Mutant GFP-ELOF1 versus GFP-alone pull-downs from chromatin of untreated human cells

ELOF1 is a transcription elongation factor that associates with RNA polymerase II (RNAPII) and helps direct CRL4-CSA-mediated ubiquitylation of RNAPII at lysine K1268 during transcription-coupled repair. This comparison uses a mutated GFP-ELOF1 engineered by the study to test which parts of the protein matter for this function, against GFP alone. Chromatin-enriched fractions from untreated cultured human cells were solubilised with nuclease and captured on GFP-binding beads.

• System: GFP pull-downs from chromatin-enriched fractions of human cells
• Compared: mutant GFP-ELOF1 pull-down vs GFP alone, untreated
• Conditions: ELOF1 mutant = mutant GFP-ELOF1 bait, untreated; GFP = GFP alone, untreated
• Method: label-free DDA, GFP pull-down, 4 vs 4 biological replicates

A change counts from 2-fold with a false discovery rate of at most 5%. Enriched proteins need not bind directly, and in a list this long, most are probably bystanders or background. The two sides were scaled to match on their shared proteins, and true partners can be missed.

Of 586 proteins compared, 254 were enriched.

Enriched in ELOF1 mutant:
symbol	description	fold	same direction in
RPL31	Large ribosomal subunit protein eL31	83x	4/4
RPL23A	Large ribosomal subunit protein uL23	74x	4/4
BMS1	Ribosome biogenesis protein BMS1 homolog	69x	4/4
EIF4A3	Eukaryotic initiation factor 4A-III	60x	4/4
BRIX1	Ribosome biogenesis protein BRX1 homolog	56x	4/4
HEATR1	HEAT repeat-containing protein 1	54x	4/4
NAT10	RNA cytidine acetyltransferase	50x	4/4
RPL26	Large ribosomal subunit protein uL24	45x	4/4
RPS24	Small ribosomal subunit protein eS24	45x	4/4
WDR36	WD repeat-containing protein 36	44x	4/4
H1-0	Histone H1.0	41x	4/4
RPL35	Large ribosomal subunit protein uL29	40x	4/4
ACIN1	Apoptotic chromatin condensation inducer in the nucleus	36x	4/4
RPL5	Large ribosomal subunit protein uL18	34x	4/4
PELP1	Proline-, glutamic acid- and leucine-rich protein 1	33x	4/4
TEX10	Testis-expressed protein 10	32x	4/4
RPL18A	Large ribosomal subunit protein eL20	28x	4/4
RPL22	Large ribosomal subunit protein eL22	27x	4/4
MRPS27	Small ribosomal subunit protein mS27	26x	4/4
RPS13	Small ribosomal subunit protein uS15	25x	4/4
RPL27	Large ribosomal subunit protein eL27	25x	4/4
RPL32	Large ribosomal subunit protein eL32	25x	4/4
MACROH2A2	Core histone macro-H2A.2	25x	4/4
RPS15A	Small ribosomal subunit protein uS8	24x	4/4
PES1	Pescadillo homolog	24x	4/4
PNN	Pinin	24x	4/4
UBTF	Nucleolar transcription factor 1	24x	4/4
H3-7	Histone H3-7	24x	4/4
RPL24	Large ribosomal subunit protein eL24	23x	4/4
RPL9	Large ribosomal subunit protein uL6	23x	4/4
RPS6	Small ribosomal subunit protein eS6	23x	4/4
PTCD3	Small ribosomal subunit protein mS39	23x	4/4
RNPS1	RNA-binding protein with serine-rich domain 1	22x	4/4
BOP1	Ribosome biogenesis protein BOP1	22x	4/4
MAGOHB	Protein mago nashi homolog 2	21x	4/4
RPSA	Small ribosomal subunit protein uS2	21x	4/4
RPLP0	Large ribosomal subunit protein uL10	21x	4/4
RPL37A	Large ribosomal subunit protein eL43	21x	4/4
SAP18	Histone deacetylase complex subunit SAP18	21x	4/4
RPL36	Large ribosomal subunit protein eL36	21x	4/4
RSL1D1	Ribosomal L1 domain-containing protein 1	21x	4/4
RPL14	Large ribosomal subunit protein eL14	20x	4/4
RPLP2	Large ribosomal subunit protein P2	20x	4/4
RPL27A	Large ribosomal subunit protein uL15	20x	4/4
RPL13A	Large ribosomal subunit protein uL13	20x	4/4
RPL10A	Large ribosomal subunit protein uL1	20x	4/4
RPS8	Small ribosomal subunit protein eS8	20x	4/4
RPS9	Small ribosomal subunit protein uS4	20x	4/4
RPL4	Large ribosomal subunit protein uL4	19x	4/4
RPL7A	Large ribosomal subunit protein eL8	19x	4/4
RPL19	Large ribosomal subunit protein eL19	19x	4/4
RPS15	Small ribosomal subunit protein uS19	19x	4/4
DAP3	Small ribosomal subunit protein mS29	18x	4/4
RPL21	Large ribosomal subunit protein eL21	17x	4/4
RPL13	Large ribosomal subunit protein eL13	17x	4/4
RPL12	Large ribosomal subunit protein uL11	17x	4/4
H1-4/H1-3	Histone H1.4	17x	4/4
RPL17	Large ribosomal subunit protein uL22	17x	4/4
NOC4L	Nucleolar complex protein 4 homolog	16x	4/4
RPS26/RPS26P11	Small ribosomal subunit protein eS26	16x	4/4
RPL18	Large ribosomal subunit protein eL18	16x	4/4
MRPS31	Small ribosomal subunit protein mS31	16x	4/4
RCL1	RNA 3'-terminal phosphate cyclase-like protein	16x	4/4
RPS12	Small ribosomal subunit protein eS12	15x	4/4
MRPS5	Small ribosomal subunit protein uS5m	15x	4/4
RPL10	Large ribosomal subunit protein uL16	15x	4/4
RPS18	Small ribosomal subunit protein uS13	15x	4/4
RPL6	Large ribosomal subunit protein eL6	15x	4/4
RPL8	Large ribosomal subunit protein uL2	15x	4/4
MRPS34	Small ribosomal subunit protein mS34	15x	4/4
RPL28	Large ribosomal subunit protein eL28	14x	4/4
EBNA1BP2	Probable rRNA-processing protein EBP2	14x	4/4
RPL3	Large ribosomal subunit protein uL3	14x	4/4
RPL15	Large ribosomal subunit protein eL15	14x	4/4
RPS10	Small ribosomal subunit protein eS10	14x	4/4
MRPS23	Small ribosomal subunit protein mS23	14x	4/4
RPL7	Large ribosomal subunit protein uL30	14x	4/4
H2BC4	Histone H2B type 1-C/E/F/G/I	13x	4/4
MRTO4	mRNA turnover protein 4 homolog	13x	4/4
YTHDC1	YTH domain-containing protein 1	13x	4/4
LDHA	L-lactate dehydrogenase A chain	13x	2/2
THRAP3	Thyroid hormone receptor-associated protein 3	13x	4/4
WDR43	WD repeat-containing protein 43	13x	4/4
RPL34	Large ribosomal subunit protein eL34	13x	4/4
RPS14	Small ribosomal subunit protein uS11	13x	4/4
BAZ1B	Tyrosine-protein kinase BAZ1B	13x	4/4
RPS3	Small ribosomal subunit protein uS3	12x	4/4
NOL9	Polynucleotide 5'-hydroxyl-kinase NOL9	12x	4/4
MACROH2A1	Core histone macro-H2A.1	12x	4/4
RPS5	Small ribosomal subunit protein uS7	12x	4/4
SURF6	Surfeit locus protein 6	12x	4/4
RPS19	Small ribosomal subunit protein eS19	12x	4/4
MRPS28	Small ribosomal subunit protein bS1m	12x	4/4
MRPS22	Small ribosomal subunit protein mS22	12x	4/4
NOP56	Nucleolar protein 56	12x	4/4
H2AZ2/H2AZ1	Histone H2A.V	12x	4/4
RPS16	Small ribosomal subunit protein uS9	12x	4/4
SRSF9	Serine/arginine-rich splicing factor 9	12x	4/4
SRSF7	Serine/arginine-rich splicing factor 7	12x	4/4
H4C1	Histone H4	11x	4/4
LAS1L	Ribosomal biogenesis protein LAS1L	11x	4/4
NOL11	Nucleolar protein 11	11x	4/4
RPS3A	Small ribosomal subunit protein eS1	11x	4/4
RPS17	Small ribosomal subunit protein eS17	10x	4/4
ERH	Enhancer of rudimentary homolog	10x	4/4
RPS25	Small ribosomal subunit protein eS25	10x	4/4
SRRM1	Serine/arginine repetitive matrix protein 1	9.7x	4/4
RPS4X	Small ribosomal subunit protein eS4, X isoform	9.5x	4/4
FTSJ3	pre-rRNA 2'-O-ribose RNA methyltransferase FTSJ3	9.4x	4/4
TRA2B	Transformer-2 protein homolog beta	9.2x	4/4
SRSF10	Serine/arginine-rich splicing factor 10	9.2x	4/4
BCLAF1	Bcl-2-associated transcription factor 1	9.1x	4/4
RPL35A	Large ribosomal subunit protein eL33	9.1x	4/4
H2BC21	Histone H2B type 2-E	9x	4/4
MRPS7	Small ribosomal subunit protein uS7m	8.9x	4/4
SRSF6	Serine/arginine-rich splicing factor 6	8.9x	4/4
WDR18	WD repeat-containing protein 18	8.6x	4/4
MRPS17	Small ribosomal subunit protein uS17m	8.5x	4/4
NOLC1	Nucleolar and coiled-body phosphoprotein 1	8.4x	4/4
NOP58	Nucleolar protein 58	8.2x	4/4
MRPS9	Small ribosomal subunit protein uS9m	8.1x	4/4
RPL30	Large ribosomal subunit protein eL30	8x	4/4
POLR2B	DNA-directed RNA polymerase II subunit RPB2	8x	4/4
RPS11	Small ribosomal subunit protein uS17	7.9x	4/4
MRPS25	Small ribosomal subunit protein mS25	7.6x	4/4
UTP3	Something about silencing protein 10	7.4x	4/4
RPS2	Small ribosomal subunit protein uS5	7.3x	4/4
CBX5	Chromobox protein homolog 5	7.1x	4/4
YBX1	Y-box-binding protein 1	7.1x	4/4
SCAF1	Splicing factor, arginine/serine-rich 19	6.9x	4/4
H3C15/H3C1/H3-4/…	Histone H3.2	6.8x	4/4
RPL29	Large ribosomal subunit protein eL29	6.7x	4/4
RPS20	Small ribosomal subunit protein uS10	6.7x	4/4
UTP14A	U3 small nucleolar RNA-associated protein 14 homolog A	6.4x	4/4
MRPS26	Small ribosomal subunit protein mS26	6.4x	4/4
RRP12	RRP12-like protein	6.4x	4/4
GAPDH	Glyceraldehyde-3-phosphate dehydrogenase	6.4x	4/4
MRPS35	Small ribosomal subunit protein mS35	6.3x	4/4
FBL	rRNA 2'-O-methyltransferase fibrillarin	6x	4/4
POLR2A	DNA-directed RNA polymerase II subunit RPB1	6x	4/4
CBX3	Chromobox protein homolog 3	5.8x	4/4
RPL11	Large ribosomal subunit protein uL5	5.8x	4/4
PNO1	RNA-binding protein PNO1	5.8x	4/4
H2AC14/H2AC12/H2AJ/…	Histone H2A type 1-J	5.8x	4/4
RPS27	Small ribosomal subunit protein eS27	5.8x	4/4
LUC7L2/FMC1	Putative RNA-binding protein Luc7-like 2	5.8x	4/4
SRSF3	Serine/arginine-rich splicing factor 3	5.7x	4/4
MRPL20	Large ribosomal subunit protein bL20m	5.7x	4/4
ZC3H18	Zinc finger CCCH domain-containing protein 18	5.6x	4/4
RBMX	RNA-binding motif protein, X chromosome	5.6x	4/4
RBM39	RNA-binding protein 39	5.6x	4/4
MRPS6	Small ribosomal subunit protein bS6m	5.5x	4/4
RPL23	Large ribosomal subunit protein uL14	5.4x	4/4
IWS1	Protein IWS1 homolog	5.2x	4/4
RPS23	Small ribosomal subunit protein uS12	5.1x	4/4
SMARCA5	SWI/SNF-related matrix-associated actin-dependent regulator of chromatin subfamily A member 5	5.1x	4/4
UTP11	Probable U3 small nucleolar RNA-associated protein 11	5x	4/4
RPL36AL	Ribosomal protein eL42-like	5x	4/4
PARP1	Poly [ADP-ribose] polymerase 1	4.6x	4/4
MRPL17	Large ribosomal subunit protein bL17m	4.4x	3/3
POLR2E	DNA-directed RNA polymerases I, II, and III subunit RPABC1	4.4x	4/4
MRPL13	Large ribosomal subunit protein uL13m	4.3x	4/4
APOBEC3B	DNA dC->dU-editing enzyme APOBEC-3B	4.3x	4/4
DDB1	DNA damage-binding protein 1	4.3x	4/4
MRPL24	Large ribosomal subunit protein uL24m	4.2x	4/4
MRPS33	Small ribosomal subunit protein mS33	4.1x	4/4
PPIG	Peptidyl-prolyl cis-trans isomerase G	3.8x	4/4
SON	Protein SON	3.8x	3/3
NSD2	Histone-lysine N-methyltransferase NSD2	3.6x	4/4
MRPL12	Large ribosomal subunit protein bL12m	3.3x	4/4
ENO1	Alpha-enolase	3.2x	4/4
POGZ	Pogo transposable element with ZNF domain	3.2x	4/4
HNRNPC	Heterogeneous nuclear ribonucleoproteins C1/C2	3.2x	4/4
GNL3	Guanine nucleotide-binding protein-like 3	3.2x	4/4
TOP2A	DNA topoisomerase 2-alpha	3.1x	4/4
WIZ	Protein Wiz	3.1x	4/4
MRPS15	Small ribosomal subunit protein uS15m	3x	4/4
RRP15	RRP15-like protein	2.9x	3/3
NKRF	NF-kappa-B-repressing factor	2.7x	4/4
SRRM2	Serine/arginine repetitive matrix protein 2	2.7x	4/4
HDGFL2	Hepatoma-derived growth factor-related protein 2	2.7x	4/4
RPS28	Small ribosomal subunit protein eS28	2.6x	4/4
HNRNPA2B1	Heterogeneous nuclear ribonucleoproteins A2/B1	2.6x	4/4
DNMT3A	DNA (cytosine-5)-methyltransferase 3A	2.6x	4/4
CCDC9B	Coiled-coil domain-containing protein 9B	2.5x	4/4
SRSF4	Serine/arginine-rich splicing factor 4	2.4x	4/4
HNRNPD	Heterogeneous nuclear ribonucleoprotein D0	2.3x	3/3
APOBEC3C	DNA dC->dU-editing enzyme APOBEC-3C	2.3x	4/4
NAP1L1	Nucleosome assembly protein 1-like 1	2.2x	4/4
SNRPD1	Small nuclear ribonucleoprotein Sm D1	2.2x	2/2
MOV10	Helicase MOV-10	2.1x	4/4
CHAMP1	Chromosome alignment-maintaining phosphoprotein 1	2x	4/4

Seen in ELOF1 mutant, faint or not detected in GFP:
gene name	protein	replicates detected
RPL39P5/RPL39	Putative ribosomal protein eL39-like 5	4/4
RPL26L1	Ribosomal protein uL24-like	4/4
SUPT16H	FACT complex subunit SPT16	4/4
NOL10	Nucleolar protein 10	4/4
H1-10	Histone H1.10	4/4
RPS7	Small ribosomal subunit protein eS7	4/4
NGDN	Neuroguidin	4/4
CDC5L	Cell division cycle 5-like protein	4/4
PWP2	Periodic tryptophan protein 2 homolog	4/4
DNTTIP2	Deoxynucleotidyltransferase terminal-interacting protein 2	4/4
RPL7L1	Ribosomal protein uL30-like	4/4
BYSL	Bystin	4/4
UTP15	U3 small nucleolar RNA-associated protein 15 homolog	4/4
NOP2	28S rRNA (cytosine(4447)-C(5))-methyltransferase	4/4
DCAF13	DDB1- and CUL4-associated factor 13	4/4
NOP14	Nucleolar protein 14	4/4
UTP20	Small subunit processome component 20 homolog	4/4
EMG1	Ribosomal RNA small subunit methyltransferase NEP1	4/4
TSPYL2	Testis-specific Y-encoded-like protein 2	4/4
SUPT6H	Transcription elongation factor SPT6	4/4
IMP4	U3 small nucleolar ribonucleoprotein protein IMP4	4/4
RRP9	U3 small nucleolar RNA-interacting protein 2	4/4
C11orf98	Uncharacterized protein C11orf98	4/4
UTP6	U3 small nucleolar RNA-associated protein 6 homolog	4/4
IMP3	U3 small nucleolar ribonucleoprotein protein IMP3	4/4
MRPS10	Small ribosomal subunit protein uS10m	4/4
MRPS21	Small ribosomal subunit protein bS21m	4/4
LDHB	L-lactate dehydrogenase B chain	4/4
NOL7	U3 small nucleolar RNA-associated protein NOL7	4/4
MRPL15	Large ribosomal subunit protein uL15m	4/4
CHLSN	Protein cholesin	4/4
SENP3	Sentrin-specific protease 3	4/4
SNRNP70	U1 small nuclear ribonucleoprotein 70 kDa	4/4
SNRPD2	Small nuclear ribonucleoprotein Sm D2	4/4
LEO1	RNA polymerase-associated protein LEO1	4/4
NIFK	MKI67 FHA domain-interacting nucleolar phosphoprotein	4/4
MRPL28	Large ribosomal subunit protein bL28m	4/4
SNRPB/SNRPN	Small nuclear ribonucleoprotein-associated proteins B and B'	4/4
MEAF6	Chromatin modification-related protein MEAF6	4/4
NOP16	Nucleolar protein 16	4/4
YBX3	Y-box-binding protein 3	4/4
MRPL22	Large ribosomal subunit protein uL22m	4/4
ZNF280C	Zinc finger protein 280C	4/4
POLR2C	DNA-directed RNA polymerase II subunit RPB3	4/4
MRPL38	Large ribosomal subunit protein mL38	4/4
OASL	2'-5'-oligoadenylate synthase-like protein	4/4
MRPS18A	Large ribosomal subunit protein mL66	4/4
MRPL45	Large ribosomal subunit protein mL45	4/4
MRPL18	Large ribosomal subunit protein uL18m	4/4
BRPF1	Peregrin	4/4
MRPL21	Large ribosomal subunit protein bL21m	4/4
MTA2	Metastasis-associated protein MTA2	4/4
GADD45GIP1	Large ribosomal subunit protein mL64	4/4
CASC3	Protein CASC3	4/4
DDX54	ATP-dependent RNA helicase DDX54	4/4
MRPL2	Large ribosomal subunit protein uL2m	4/4
PTMS	Parathymosin	4/4
MSN	Moesin	4/4
ZNF532	Zinc finger protein 532	4/4
EXOSC10	Exosome complex component 10	4/4
ESF1	ESF1 homolog	4/4
PDAP1	28 kDa heat- and acid-stable phosphoprotein	4/4

Ribosomal proteins and components of the small-subunit processome (WDR36, HEATR1, PWP2, UTP15, NOL10) dominate the enriched proteins, and RNAPII subunits are not among the most enriched here. FACT (SPT16) and the splicing-associated factor CDC5L are detected only with the mutant bait. Much of the ribosomal and nucleolar signal is likely nonspecific co-purification with RNA, so it says little about direct partners.